FSTL1 Follistatin-related protein 1, Bos taurus

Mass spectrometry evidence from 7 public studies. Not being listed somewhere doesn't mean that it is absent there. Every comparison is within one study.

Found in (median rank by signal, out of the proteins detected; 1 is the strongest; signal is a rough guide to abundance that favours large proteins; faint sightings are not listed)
endometrial epithelial cells: rank 460 of 1700 (1 study)
vitreous humor: rank 510 of 1200 (1 study)
testis: rank 1800 of 4400 (1 study)
myoblasts: rank 2500 of 4800 (1 study)
granulosa cells: rank 2500 of 4100 (1 study)

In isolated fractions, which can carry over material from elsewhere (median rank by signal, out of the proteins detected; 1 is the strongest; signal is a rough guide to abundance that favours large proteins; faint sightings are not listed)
articular cartilage, culture medium: rank 41 of 470 (1 study)
fetal bovine serum, small extracellular vesicles: rank 120 of 800 (1 study)

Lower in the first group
culture medium of knee articular cartilage explants from 1-2-week-old calves | TNFα/IL-6/sIL-6R cytokines vs untreated | 1.6x (n=3)
small extracellular vesicles isolated by ultracentrifugation from foetal bovine serum | heat inactivation after EV depletion vs no heat inactivation | 3x (n=3)
small extracellular vesicles isolated by ultracentrifugation from foetal bovine serum | heat inactivation after EV depletion vs heat inactivation before EV depletion | 2.3x (n=3)
primary bovine myoblast lines derived from skeletal muscle and expanded in culture | conventional differentiation medium vs undifferentiated myoblasts in myoblast medium | 2x (n=2)